rps2602 (Small ribosomal subunit protein eS26B) in Schizosaccharomyces pombe [Q9UTG4]

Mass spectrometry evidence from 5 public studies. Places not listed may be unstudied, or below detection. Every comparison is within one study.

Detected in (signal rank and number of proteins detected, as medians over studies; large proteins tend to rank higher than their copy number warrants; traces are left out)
cultured cells [rank 330 of 1800 (4 studies, 230 to 750)]

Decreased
phosphate-free medium for 8 h vs before starvation [Schizosaccharomyces pombe whole-cell lysates]: 2.5x
phosphate-free medium for 12 h vs before starvation [Schizosaccharomyces pombe whole-cell lysates]: 4.4x
phosphate-free medium for 24 h vs before starvation [Schizosaccharomyces pombe whole-cell lysates]: 7x